## Nicotine plus oral contraceptives versus nicotine alone: hippocampal metabolites in female rats (negative-mode LC-MS)

Adult female Sprague-Dawley rats with regular estrous cycles received nicotine (6 mg/kg) for one month, either alone or together with oral contraceptives. Their hippocampi were profiled by reversed-phase LC-MS in negative ion mode. The comparison shows what contraceptive hormones add on top of nicotine exposure.

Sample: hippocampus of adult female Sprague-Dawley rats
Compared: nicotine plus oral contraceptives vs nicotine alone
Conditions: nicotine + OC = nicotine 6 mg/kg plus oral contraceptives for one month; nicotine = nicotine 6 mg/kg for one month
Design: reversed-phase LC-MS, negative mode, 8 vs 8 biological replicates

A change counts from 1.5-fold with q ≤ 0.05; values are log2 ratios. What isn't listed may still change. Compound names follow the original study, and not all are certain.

Of 55 compounds compared, 1 was higher and 3 lower in “nicotine + OC” than in “nicotine”.

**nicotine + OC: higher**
molecule	log2 ratio	consistent replicates
Glycerol 2-phosphate	+1.8	8/8

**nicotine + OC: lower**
name	log2 ratio	consistent replicates
Hypotaurine	-1.6	8/8
Cytidine	-1.3	8/8
Adenine	-0.6	8/8

Glycerol 2-phosphate rises, while hypotaurine, cytidine and adenine fall, when oral contraceptives are added to nicotine.